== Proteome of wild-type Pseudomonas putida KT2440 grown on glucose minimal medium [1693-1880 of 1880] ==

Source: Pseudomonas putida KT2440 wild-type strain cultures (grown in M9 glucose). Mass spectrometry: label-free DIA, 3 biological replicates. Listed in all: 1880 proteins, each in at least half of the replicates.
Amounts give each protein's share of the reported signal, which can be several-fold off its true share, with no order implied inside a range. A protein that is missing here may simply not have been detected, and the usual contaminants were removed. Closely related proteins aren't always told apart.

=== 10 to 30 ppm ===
aroF-2 Phospho-2-dehydro-3-deoxyheptonate aldolase
cioA Ubiquinol oxidase subunit I, cyanide insensitive
cmoB tRNA U34 carboxymethyltransferase
cobT Nicotinate-nucleotide--dimethylbenzimidazole phosphoribosyltransferase
crp Catabolite gene activator Crp
cysZ Sulfate transporter CysZ
dnaQ DNA polymerase III, epsilon subunit
dsbG Thiol:disulfide interchange protein DsbG
envZ Histidine kinase
eutC Ethanolamine ammonia-lyase small subunit
fadAx 3-ketoacyl-CoA thiolase
folA Dihydrofolate reductase
fruA Phosphotransferase system, fructose-specific IIBC component
hemA Glutamyl-tRNA reductase
htrB Lipid A biosynthesis lauroyltransferase
hutH Histidine ammonia-lyase
hyi Hydroxypyruvate isomerase
lgt Phosphatidylglycerol--prolipoprotein diacylglyceryl transferase
lpdV Dihydrolipoyl dehydrogenase
lrp Leucine-responsive regulatory protein
mdh Probable malate dehydrogenase
moaC Cyclic pyranopterin monophosphate synthase
nhaP2 K(+)/H(+) antiporter NhaP2
nicR HTH-type transcriptional repressor NicR
nuoK NADH-quinone oxidoreductase subunit K
orn Oligoribonuclease
PP_0030 Histidine kinase
PP_0046 Porin, putative
PP_0052 Metallo-beta-lactamase family protein
PP_0063 Lipid A biosynthesis lauroyl acyltransferase, putative
PP_0119 Transcriptional regulator, Fur family
PP_0281 Amino acid ABC transporter, permease protein
PP_0319 Cell division protein ZapA
PP_0335 Glutathione S-transferase family protein
PP_0416 Phosphoglycolate phosphatase
PP_0594 Transcriptional regulator, TetR family
PP_0772 Metallo-beta-lactamase family protein
PP_0804 Protein secretion ABC efflux system, permease and ATP-binding protein
PP_0938 YhdP central domain-containing protein
PP_1013 Histidine kinase
PP_1062 MutT/nudix family protein
PP_1077 Cys-tRNA(Pro)/Cys-tRNA(Cys) deacylase
PP_1264 Fusaric acid resistance protein, putative
PP_1274 Oxidoreductase, short-chain dehydrogenase/reductase family
PP_1406 DUF4917 domain-containing protein
PP_1492 Sensor histidine kinase/response regulator
PP_1517 RND efflux transporter
PP_1633 Quorum-sensing-regulated virulence factor
PP_1642 DNA-3-methyladenine glycosylase I
PP_1806 Arabinose 5-phosphate isomerase
PP_1970 Lipoprotein, putative
PP_2003 Lipoprotein
PP_2013 Calcineurin-like phosphoesterase domain-containing protein
PP_2015 DUF1315 family protein
PP_2032 ATPase, putative
PP_2053 DUF3144 domain-containing protein
PP_2083 Lipase, putative
PP_2230 Multicomponent potassium-proton antiporter, subunit A/B, putative
PP_2296 MarR family transcriptional regulator
PP_2354 Sensory box histidine kinase/response regulator
PP_2475 Transcriptional regulator, TetR family
PP_2484 Transcriptional regulator, ArsR family
PP_2884 Transcriptional regulator, putative
PP_2893 Translocation and assembly module TamB C-terminal domain-containing protein
PP_2942 Response regulator
PP_2950 Nuclear transport factor 2 family protein
PP_2968 Nickel/cobalt efflux system
PP_3071 Acetoacetyl-CoA synthetase, putative
PP_3087 Excinuclease ABC, A subunit, putative
PP_3134 Conserved domain protein
PP_3227 Transcriptional regulator, LysR family
PP_3437 CBS domain protein
PP_3585 RND transporter, membrane fusion protein
PP_3602 Ketoglutarate semialdehyde dehydrogenase
PP_4030 Enoyl-CoA hydratase/isomerase family protein
PP_4051 Malto-oligosyltrehalose trehalohydrolase
PP_4146 Peptide ABC transporter, periplamic peptide-binding protein
PP_4151 Excisionase domain protein
PP_4396 Flagellar biosynthesis protein FlgN
PP_4447 DUF4297 domain-containing protein
PP_4495 Aromatic amino acid transporter
PP_4574 VWA domain-containing protein
PP_4582 Uncharacterized protein
PP_4652 Membrane protein, putative
PP_4780 Acyl-CoA dehydrogenase, putative
PP_4804 Lipoprotein, rare lipoprotein A family
PP_4921 Transporter, NCS1 nucleoside transporter family
PP_4942 GNAT family N-acetyltransferase
PP_4988 Type IV pili sensor histidine kinase/response regulator, PilL/ChpA fusion protein
PP_5067 Potassium efflux system protein KefA, putative
PP_5094 Pyridoxal phosphate homeostasis protein
PP_5175 HlyD family secretion protein
PP_5340 Acetylpolyamine aminohydrolase
pstB2 Phosphate import ATP-binding protein PstB 2
recC RecBCD enzyme subunit RecC
recR Recombination protein RecR
rimK Probable alpha-L-glutamate ligase
rlmD 23S rRNA (uracil(1939)-C(5))-methyltransferase RlmD
smc Chromosome partition protein Smc
tonB Ferric siderophore transport system, periplasmic binding protein TonB
trkA Potassium uptake protein TrkA
uvrC UvrABC system protein C

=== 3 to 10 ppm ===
cycA D-serine/D-alanine/glycine transporter
dusB tRNA-dihydrouridine synthase B
fadB2x 3-hydroxyacyl-CoA dehydrogenase FadB2x
fliA RNA polymerase sigma factor FliA
gacS Histidine kinase
glgE Alpha-1,4-glucan:maltose-1-phosphate maltosyltransferase
glyA1 Serine hydroxymethyltransferase 1
ispE 4-diphosphocytidyl-2-C-methyl-D-erythritol kinase
kdpD Histidine kinase
kdtA 3-deoxy-D-manno-octulosonic-acid transferase
kup Probable potassium transport system protein Kup
maf-1 dTTP/UTP pyrophosphatase
nhaA2 Na(+)/H(+) antiporter NhaA 2
PP_0053 Sulfide:quinone oxidoreductase
PP_0055 Transcriptional regulator, LysR family
PP_0097 DNA-binding protein
PP_0354 CBS domain protein
PP_0357 ACT domain protein
PP_0426 Membrane protein, putative
PP_0696 Energy transducer TonB
PP_0790 Inner membrane protein AmpE
PP_0887 Histidine kinase
PP_0983 LPS export ABC transporter permease LptG
PP_1146 Lipoprotein
PP_1201 Bacterial virulence domain-containing protein
PP_1310 Serine aminopeptidase S33 domain-containing protein
PP_1359 Membrane protein FxsA
PP_1487 Tellurite resistance TerB family protein
PP_1499 Flavohemoglobin expression-modulating QEGLA motif protein
PP_1523 Uncharacterized protein
PP_1526 Beta-(1-3)-glucosyl transferase, putative
PP_1648 Uncharacterized protein
PP_1742 DUF485 domain-containing protein
PP_1778 Transport permease protein
PP_1843 Magnesium/cobalt transporter, MIT family
PP_1899 ExbD/TolR family protein
PP_1942 Transcriptional regulator, LysR family
PP_2002 Oxidoreductase, short chain dehydrogenase/reductase family
PP_2317 ABC transporter, ATP-binding protein, putative
PP_2351 Acetyl-CoA synthetase, putative
PP_2447 Peptidase C39 family protein
PP_2908 Transcriptional regulator, putative
PP_3097 Type VI secretion system baseplate subunit TssF
PP_3135 Glycosyl transferase, putative
PP_3528 ABC transporter, periplasmic substrate-binding protein, putative
PP_3534 Transcriptional regulator, LysR family
PP_3569 Quinate dehydrogenase (Pyrroloquinoline-quinone), putative
PP_3622 Isoquinoline 1-oxidoreductase, beta subunit, putative
PP_3954 Periplasmic binding protein, putative
PP_4035 Transporter, NCS1 nucleoside transporter family
PP_4173 Histidine kinase
PP_4245 Siderophore biosynthesis protein, putative
PP_4293 Nucleoside-specific outer membrane channel protein Tsx
PP_4460 Transcriptional regulator, LysR family
PP_4576 Allophanate hydrolase subunit
PP_4601 Transcriptional regulator, LysR family
PP_4785 Sel1 repeat family protein
PP_4824 Sensor histidine kinase/response regulator
PP_4932 D-arabinose 1-dehydrogenase
PP_4933 Metal ABC transporter ATPase
PP_5019 Ribosomal RNA small subunit methyltransferase E
PP_5057 Peptidase, M23/M37 family
PP_5163 Acetyltransferase, CysE/LacA/LpxA/NodL family
PP_5166 Sigma-54 dependent transcriptional regulator
PP_5202 Cell division protein ZapA
PP_5252 Amidohydrolase 3 domain-containing protein
PP_5382 Exported protein
PP_5389 Isoprenylcysteine carboxyl methyltransferase
pqqE PqqA peptide cyclase
recJ Single-stranded-DNA-specific exonuclease RecJ
rnpA Ribonuclease P protein component
rnz Ribonuclease Z
ssuA Sulfonate ABC transporter, periplasmic sulfonate-binding protein SsuA
uhpA DNA-binding response regulator UhpA
uppS Ditrans,polycis-undecaprenyl-diphosphate synthase ((2E,6E)-farnesyl-diphosphate specific)

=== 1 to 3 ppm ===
aat Leucyl/phenylalanyl-tRNA--protein transferase
PP_0129 GGDEF domain protein
PP_0142 ABC transporter, permease protein, putative
PP_0144 Metalloprotease, insulinase family
PP_1458 Metabolite-proton symporter
PP_1761 Sensory box protein/GGDEF family protein
PP_2277 Uncharacterized protein
PP_2507 Oxidoreductase, short-chain dehydrogenase/reductase family
PP_3694 Restriction endonuclease type IV Mrr domain-containing protein
PP_4002 ATPase, AAA family
PP_4115 Uncharacterized protein